**Oryza sativa PBC1 (Proteasome subunit beta type-3) [Q9LST7]**

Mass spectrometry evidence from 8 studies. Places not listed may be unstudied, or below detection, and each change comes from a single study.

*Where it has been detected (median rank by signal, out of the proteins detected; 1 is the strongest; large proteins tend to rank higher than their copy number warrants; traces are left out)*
- shoot	rank 820 of 4300 (1 study)
- shoot (Oryza sativa with Rhizoctonia solani)	rank 820 of 4300 (1 study)
- cultured cells	rank 650 of 1900 (1 study)
- leaf	rank 1500 of 6200 (5 studies, 630 to 2300)
- seedling	rank 1400 of 4200 (1 study)
- seed	rank 2500 of 6000 (1 study)

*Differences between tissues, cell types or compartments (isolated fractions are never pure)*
- seed vs leaf — Oryza sativa — 2.1× lower (n=3)